40S ribosomal protein S3a (LOC100282717) in Zea mays

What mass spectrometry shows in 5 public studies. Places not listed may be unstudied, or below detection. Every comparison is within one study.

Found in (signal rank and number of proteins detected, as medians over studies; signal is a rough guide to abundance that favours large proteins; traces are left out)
* leaf [rank 540 of 1200 (1 study)]
* embryo [rank 660 of 1700 (1 study)]
* root [rank 840 of 1600 (4 studies, 280 to 1800)]

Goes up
* roots of greenhouse-grown maize plants inoculated with Andropogon virginicus soil rhizobiota | live vs autoclaved Andropogon inoculum, both under drought | 1.6x (n=3)
* roots of greenhouse-grown maize plants inoculated with Andropogon virginicus soil rhizobiota | live vs autoclaved Andropogon inoculum, both under ambient moisture | 1.5x (n=3)

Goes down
* callus induced in culture from immature zygotic embryos of maize Tuxpeño VS-535 vs immature zygotic embryos of maize Tuxpeño VS-535 | callus induced from immature embryo (one month) vs immature embryo | quantified only in Immature embryo (n=3)